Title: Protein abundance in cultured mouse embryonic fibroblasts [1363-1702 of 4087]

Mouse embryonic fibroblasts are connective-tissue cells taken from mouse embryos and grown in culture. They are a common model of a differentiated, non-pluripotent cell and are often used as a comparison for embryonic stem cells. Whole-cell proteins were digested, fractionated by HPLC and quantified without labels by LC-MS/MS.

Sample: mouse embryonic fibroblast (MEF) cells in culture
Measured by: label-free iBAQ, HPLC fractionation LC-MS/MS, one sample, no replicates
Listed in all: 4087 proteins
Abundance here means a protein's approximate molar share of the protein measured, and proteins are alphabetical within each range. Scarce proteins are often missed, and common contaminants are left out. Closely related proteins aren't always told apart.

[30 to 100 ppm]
ATP-binding cassette sub-family D member 3 (Abcd3); Abl interactor 1 (Abi1); Acyl-coenzyme A thioesterase 13 (Acot13); Peroxisomal acyl-coenzyme A oxidase 1 (Acox1); Low molecular weight phosphotyrosine protein phosphatase (Acp1); Beta-actin-like protein 2 (Actbl2); Proteasomal ubiquitin receptor ADRM1 (Adrm1); Adenylosuccinate lyase (Adsl); Adipocyte enhancer-binding protein 1 (Aebp1); N(4)-(beta-N-acetylglucosaminyl)-L-asparaginase (Aga); Aldo-keto reductase family 1 member A1 (Akr1a1); Aldo-keto reductase family 1 member B1 (Akr1b1); Methylmalonate-semialdehyde/malonate-semialdehyde dehydrogenase [acylating], mitochondrial (Aldh6a1); Anoctamin-6 (Ano6); Annexin A7 (Anxa7); AP-1 complex subunit beta-1 (Ap1b1); AP-3 complex subunit sigma-1 (Ap3s1); MICOS complex subunit Mic26 (Apoo); Amyloid-beta precursor protein (App); Adenine phosphoribosyltransferase (Aprt); ADP-ribosylation factor GTPase-activating protein 3 (Arfgap3); ADP-ribosylation factor-like protein 8B (Arl8b); Armadillo repeat-containing protein 1 (Armc1); ATPase family AAA domain-containing protein 3A (Atad3a); Branched-chain alpha-ketoacid dehydrogenase kinase (Bckdk); Bcl-2-like protein 13 (Bcl2l13); BET1 homolog (Bet1); BolA-like protein 2 (Bola2); BolA-like protein 3 (Bola3).
BRI3-binding protein (Bri3bp); Transcription factor BTF3 homolog 4 (Btf3l4); Multifunctional protein CAD (Cad); Cullin-associated NEDD8-dissociated protein 1 (Cand1); Calpain-6 (Capn6); Leukocyte surface antigen CD47 (Cd47); CDC42 small effector protein 2 (Cdc42se2); Cell division cycle 5-like protein (Cdc5l); Cadherin-11 (Cdh11); Cyclin-dependent kinase 2-associated protein 1 (Cdk2ap1); Phosphatidate cytidylyltransferase 2 (Cds2); Ceramide synthase 2 (Cers2); Mitochondrial intermembrane space import and assembly protein 40 (Chchd4); MICOS complex subunit Mic25 (Chchd6); Chitinase domain-containing protein 1 (Chid1); Charged multivesicular body protein 2b (Chmp2b); ATP-dependent clpX-like chaperone, mitochondrial (Clpx); Clathrin light chain B (Cltb); UMP-CMP kinase (Cmpk1); Collagen alpha-1(V) chain (Col5a1); COMM domain-containing protein 9 (Commd9); Catechol O-methyltransferase (Comt); Coatomer subunit zeta-2 (Copz2); Copine-3 (Cpne3); Oxygen-dependent coproporphyrinogen-III oxidase, mitochondrial (Cpox); Exportin-2 (Cse1l); Cleavage stimulation factor subunit 1 (Cstf1); Cleavage stimulation factor subunit 2 (Cstf2); Cytochrome P450 1B1 (Cyp1b1).
Dynactin subunit 1 (Dctn1); Putative hydrolase DDAH2 (Ddah2); ATP-dependent RNA helicase DDX42 (Ddx42); Protein DEK (Dek); Desmin (Des); D-glutamate cyclase, mitochondrial (Dglucy); Delta(24)-sterol reductase (Dhcr24); Dehydrogenase/reductase SDR family member 7B (Dhrs7b); Disks large homolog 1 (Dlg1); DnaJ homolog subfamily B member 1 (Dnajb1); DnaJ homolog subfamily C member 11 (Dnajc11); Dysferlin (Dysf); Endothelin-converting enzyme 1 (Ece1); Epidermal growth factor receptor (Egfr); Eukaryotic translation initiation factor 4 gamma 2 (Eif4g2); Embigin (Emb); ER membrane protein complex subunit 10 (Emc10); ER membrane protein complex subunit 4 (Emc4); Ectonucleotide pyrophosphatase/phosphodiesterase family member 1 (Enpp1); Endoplasmic reticulum-Golgi intermediate compartment protein 2 (Ergic2); Endoplasmic reticulum metallopeptidase 1 (Ermp1); ERO1-like protein alpha (Ero1a); Fatty acid desaturase 3 (Fads3); Fumarylacetoacetase (Fah); RNA 2'-O-methyltransferase FBLL1 (Fbll1); Flap endonuclease 1 (Fen1); FUN14 domain-containing protein 2 (Fundc2); Glucose-6-phosphate 1-dehydrogenase X (G6pdx); H/ACA ribonucleoprotein complex subunit 1 (Gar1).
Glycine--tRNA ligase (Gars1); 2-amino-3-ketobutyrate coenzyme A ligase, mitochondrial (Gcat); Glutaryl-CoA dehydrogenase, mitochondrial (Gcdh); Stalled ribosome sensor GCN1 (Gcn1); Elongation factor G, mitochondrial (Gfm1); Glutamine--fructose-6-phosphate aminotransferase [isomerizing] 1 (Gfpt1); Glycosylated lysosomal membrane protein (Glmp); Lactoylglutathione lyase (Glo1); Glia maturation factor beta (Gmfb); Guanine nucleotide-binding protein subunit alpha-13 (Gna13); Guanine nucleotide-binding protein G(q) subunit alpha (Gnaq); Golgi integral membrane protein 4 (Golim4); Glucose-6-phosphate isomerase (Gpi); Growth factor receptor-bound protein 2 (Grb2); Gremlin-1 (Grem1); Glycogen synthase kinase-3 beta (Gsk3b); Glutathione reductase, mitochondrial (Gsr); GTP-binding protein 4 (Gtpbp4); H-2 class I histocompatibility antigen, L-D alpha chain (H2-L); H-2 class I histocompatibility antigen, Q10 alpha chain (H2-Q10); Holocytochrome c-type synthase (Hccs); Hepatocyte growth factor-regulated tyrosine kinase substrate (Hgs); HIG1 domain family member 1A, mitochondrial (Higd1a); Adenosine 5'-monophosphoramidase HINT1 (Hint1); Adenosine 5'-monophosphoramidase HINT2 (Hint2); Hexokinase-2 (Hk2); Signal peptide peptidase (Hm13); Heparan sulfate 2-O-sulfotransferase 1 (Hs2st1); Heat shock factor-binding protein 1 (Hsbp1).
Heat shock 70 kDa protein 13 (Hspa13); Heat shock 70 kDa protein 4 (Hspa4); Intercellular adhesion molecule 1 (Icam1); Isocitrate dehydrogenase [NADP] cytoplasmic (Idh1); Insulin-like growth factor 2 (Igf2); Cation-independent mannose-6-phosphate receptor (Igf2r); Inosine-5'-monophosphate dehydrogenase 2 (Impdh2); Inverted formin-2 (Inf2); Integrin beta-6 (Itgb6); Protein jagunal homolog 1 (Jagn1); Importin subunit alpha-1 (Kpna2); Importin subunit alpha-4 (Kpna3); Leucine--tRNA ligase, cytoplasmic (Lars1); Delta(14)-sterol reductase LBR (Lbr); Lysocardiolipin acyltransferase 1 (Lclat1); Lysyl oxidase homolog 3 (Loxl3); U6 snRNA-associated Sm-like protein LSm4 (Lsm4); U6 snRNA-associated Sm-like protein LSm6 (Lsm6); Lanosterol synthase (Lss); Putative RNA-binding protein Luc7-like 2 (Luc7l2); Luc7-like protein 3 (Luc7l3); Latexin (Lxn); Lymphocyte antigen 6C2 (Ly6c2); Cell growth-regulating nucleolar protein (Lyar); Acyl-protein thioesterase 1 (Lypla1); LYR motif-containing protein 4 (Lyrm4); Core histone macro-H2A.2 (Macroh2a2); Microtubule-associated protein 1B (Map1b); Microtubule-associated protein RP/EB family member 2 (Mapre2).
E3 ubiquitin-protein ligase MARCHF5 (Marchf5); Methionine--tRNA ligase, cytoplasmic (Mars1); Mitochondrial antiviral-signaling protein (Mavs); Methylcrotonoyl-CoA carboxylase subunit alpha, mitochondrial (Mccc1); Methylcrotonoyl-CoA carboxylase beta chain, mitochondrial (Mccc2); Mapk-regulated corepressor-interacting protein 1 (Mcrip1); Malate dehydrogenase, cytoplasmic (Mdh1); Protein MEMO1 (Memo1); Methionine aminopeptidase 1 (Metap1); MICOS complex subunit Mic10 (Micos10); Protein MIX23 (Mix23); Methylmalonyl-CoA mutase, mitochondrial (Mmut); MOB-like protein phocein (Mob4); Putative helicase MOV-10 (Mov10); Mannose-P-dolichol utilization defect 1 protein (Mpdu1); Myosin phosphatase Rho-interacting protein (Mprip); Large ribosomal subunit protein bL21m (Mrpl21); Large ribosomal subunit protein bL27m (Mrpl27); Large ribosomal subunit protein bL33m (Mrpl33); Large ribosomal subunit protein mL51 (Mrpl51); Large ribosomal subunit protein mL63 (Mrpl57); Large ribosomal subunit protein bL9m (Mrpl9); Small ribosomal subunit protein uS14m (Mrps14); Small ribosomal subunit protein bS16m (Mrps16); Small ribosomal subunit protein mS40 (Mrps18b); Small ribosomal subunit protein bS21m (Mrps21); Small ribosomal subunit protein mS22 (Mrps22); Small ribosomal subunit protein mS23 (Mrps23); Small ribosomal subunit protein mS27 (Mrps27).
Large ribosomal subunit protein mL65 (Mrps30); Small ribosomal subunit protein bS6m (Mrps6); Methionine-R-sulfoxide reductase B3, mitochondrial (Msrb3); NADH-ubiquinone oxidoreductase chain 4 (Mtnd4); Metaxin-1 (Mtx1); Myelin expression factor 2 (Myef2); Nucleosome assembly protein 1-like 4 (Nap1l4); Asparagine--tRNA ligase, cytoplasmic (Nars1); Nestin (Nes); Cysteine desulfurase (Nfs1); Nuclear transcription factor Y subunit alpha (Nfya); MKI67 FHA domain-interacting nucleolar phosphoprotein (Nifk); Nucleolar protein 16 (Nop16); Histone-lysine N-methyltransferase NSD2 (Nsd2); RNA cytosine C(5)-methyltransferase NSUN2 (Nsun2); FMR1-interacting protein NUFIP2 (Nufip2); Nuclear pore complex protein Nup155 (Nup155); Nucleoporin NUP35 (Nup35); Nuclear pore glycoprotein p62 (Nup62); Nuclear pore complex protein Nup93 (Nup93); Obg-like ATPase 1 (Ola1); Platelet-activating factor acetylhydrolase IB subunit alpha2 (Pafah1b2); Paralemmin-1 (Palm); Poly [ADP-ribose] polymerase 1 (Parp1); Propionyl-CoA carboxylase beta chain, mitochondrial (Pccb); Procollagen C-endopeptidase enhancer 1 (Pcolce); Programmed cell death protein 10 (Pdcd10); [Pyruvate dehydrogenase (acetyl-transferring)] kinase isozyme 3, mitochondrial (Pdk3); Prefoldin subunit 5 (Pfdn5).
Prefoldin subunit 6 (Pfdn6); ATP-dependent 6-phosphofructokinase, liver type (Pfkl); D-3-phosphoglycerate dehydrogenase (Phgdh); Pleckstrin homology-like domain family A member 3 (Phlda3); GPI-anchor transamidase (Pigk); GPI-anchor transamidase component PIGS (Pigs); Lysosomal phospholipase A and acyltransferase (Pla2g15); Phospholipid phosphatase 1 (Plpp1); Pleiotropic regulator 1 (Plrg1); Protein PML (Pml); Purine nucleoside phosphorylase (Pnp); GDP-fucose protein O-fucosyltransferase 1 (Pofut1); Protein O-glucosyltransferase 1 (Poglut1); Polymerase delta-interacting protein 2 (Poldip2); DNA-directed RNA polymerases I, II, and III subunit RPABC1 (Polr2e); DNA-directed RNA polymerase, mitochondrial (Polrmt); Inorganic pyrophosphatase 2, mitochondrial (Ppa2); Peptidyl-prolyl cis-trans isomerase-like 1 (Ppil1); Serine/threonine-protein phosphatase PP1-gamma catalytic subunit (Ppp1cc); Protein phosphatase 1 regulatory subunit 12A (Ppp1r12a); Phostensin (Ppp1r18); Polyglutamine-binding protein 1 (Pqbp1); cAMP-dependent protein kinase type I-alpha regulatory subunit (Prkar1a); cAMP-dependent protein kinase type II-alpha regulatory subunit (Prkar2a); cAMP-dependent protein kinase type II-beta regulatory subunit (Prkar2b); Pre-mRNA-processing factor 40 homolog A (Prpf40a); Pre-mRNA-processing-splicing factor 8 (Prpf8); Polypyrimidine tract-binding protein 3 (Ptbp3); Prostaglandin E synthase 2 (Ptges2).
Prostacyclin synthase (Ptgis); Prostaglandin reductase 1 (Ptgr1); Prostaglandin G/H synthase 2 (Ptgs2); Protein tyrosine phosphatase type IVA 2 (Ptp4a2); Uncharacterized protein FLJ45252 homolog (Q6PIU9); UPF0449 protein C19orf25 homolog (Q9D7E4); KH domain-containing RNA-binding protein QKI (Qki); Ras-related protein Rab-23 (Rab23); Ras-related protein Rab-31 (Rab31); UV excision repair protein RAD23 homolog B (Rad23b); mRNA export factor (Rae1); Ras-related protein Rap-2b (Rap2b); Ras GTPase-activating protein 3 (Rasa3); Ribonucleoprotein PTB-binding 1 (Raver1); RNA binding protein fox-1 homolog 2 (Rbfox2); RNA-binding protein 25 (Rbm25); Receptor expression-enhancing protein 4 (Reep4); RELT-like protein 1 (Rell1); Oligoribonuclease, mitochondrial (Rexo2); Rho-related GTP-binding protein RhoC (Rhoc); Rho-associated protein kinase 2 (Rock2); Ras-related protein R-Ras (Rras); Ras suppressor protein 1 (Rsu1); RNA 3'-terminal phosphate cyclase (RtcA); Scaffold attachment factor B1 (Safb); Deoxynucleoside triphosphate triphosphohydrolase SAMHD1 (Samhd1); Serine--tRNA ligase, cytoplasmic (Sars1); Secretory carrier-associated membrane protein 1 (Scamp1); Protein SCO2 homolog, mitochondrial (Sco2).
Syntenin-1 (Sdcbp); 45 kDa calcium-binding protein (Sdf4); Succinate dehydrogenase cytochrome b560 subunit, mitochondrial (Sdhc); Succinate dehydrogenase [ubiquinone] cytochrome b small subunit, mitochondrial (Sdhd); Nucleoporin SEH1 (Seh1l); Serine protease inhibitor A3G (Serpina3g); Glia-derived nexin (Serpine2); Endophilin-B1 (Sh3glb1); SH3 and PX domain-containing protein 2B (Sh3pxd2b); Electrogenic aspartate/glutamate antiporter SLC25A13, mitochondrial (Slc25a13); Mitochondrial glutamate carrier 1 (Slc25a22); Solute carrier family 2, facilitated glucose transporter member 1 (Slc2a1); Zinc transporter 7 (Slc30a7); Structural maintenance of chromosomes protein 2 (Smc2); U5 small nuclear ribonucleoprotein 200 kDa helicase (Snrnp200); Extracellular superoxide dismutase [Cu-Zn] (Sod3); Mitochondrial inner membrane m-AAA protease component paraplegin (Spg7); Signal peptide peptidase-like 2A (Sppl2a); SRSF protein kinase 1 (Srpk1); Serine/arginine-rich splicing factor 9 (Srsf9); Single-stranded DNA-binding protein, mitochondrial (Ssbp1); Hsc70-interacting protein (St13); Signal transducer and activator of transcription 1 (Stat1); Signal transducer and activator of transcription 3 (Stat3); Stress-induced-phosphoprotein 1 (Stip1); Syntaxin-4 (Stx4); Syntaxin-binding protein 1 (Stxbp1); Protein SGT1 homolog (Sugt1); Formylglycine-generating enzyme (Sumf1).
Small ubiquitin-related modifier 1 (Sumo1); SUN domain-containing protein 2 (Sun2); Synaptojanin-2-binding protein (Synj2bp); Synaptopodin (Synpo); Threonine--tRNA ligase 1, cytoplasmic (Tars1); Treacle protein (Tcof1); Thrombomodulin (Thbd); Thrombospondin-2 (Thbs2); Mitochondrial import inner membrane translocase subunit Tim17-A (Timm17a); Mitochondrial import inner membrane translocase subunit TIM44 (Timm44); Mitochondrial import inner membrane translocase subunit TIM50 (Timm50); Transmembrane protein 106B (Tmem106b); Transmembrane protein 120A (Tmem120a); Transmembrane protein 126A (Tmem126a); Transmembrane protein 176B (Tmem176b); Transmembrane protein 59 (Tmem59); Trimethyllysine dioxygenase, mitochondrial (Tmlhe); 182 kDa tankyrase-1-binding protein (Tnks1bp1); Transportin-1 (Tnpo1); Torsin-1A-interacting protein 2 (Tor1aip2); Torsin-1B (Tor1b); Torsin-3A (Tor3a); Tumor protein D54 (Tpd52l2); Nucleoprotein TPR (Tpr); Tumor susceptibility gene 101 protein (Tsg101); Translin (Tsn); Tetraspanin-31 (Tspan31); Tubulin gamma-1 chain (Tubg1); Ubiquitin-associated protein 2 (Ubap2).
Ubiquitin-conjugating enzyme E2 G2 (Ube2g2); Ubiquilin-2 (Ubqln2); Nucleolar transcription factor 1 (Ubtf); Ubiquitin-fold modifier-conjugating enzyme 1 (Ufc1); Ubiquitin recognition factor in ER-associated degradation protein 1 (Ufd1); Ubiquinol-cytochrome c reductase complex assembly factor 2 (Uqcc2); Vacuolar protein-sorting-associated protein 25 (Vps25); Vacuolar protein sorting-associated protein 26A (Vps26a); Vacuolar protein sorting-associated protein 26B (Vps26b); von Willebrand factor A domain-containing protein 5A (Vwa5a); WD repeat and FYVE domain-containing protein 1 (Wdfy1); WD repeat-containing protein 18 (Wdr18); WD repeat-containing protein 5 (Wdr5); Exportin-1 (Xpo1); Y-box-binding protein 3 (Ybx3); Synaptobrevin homolog YKT6 (Ykt6); ATP-dependent zinc metalloprotease YME1L1 (Yme1l1); YTH domain-containing family protein 2 (Ythdf2); Zinc finger protein-like 1 (Zfpl1); Cytoplasmic 60S subunit biogenesis factor ZNF622 (Znf622); Zinc finger protein 706 (Znf706).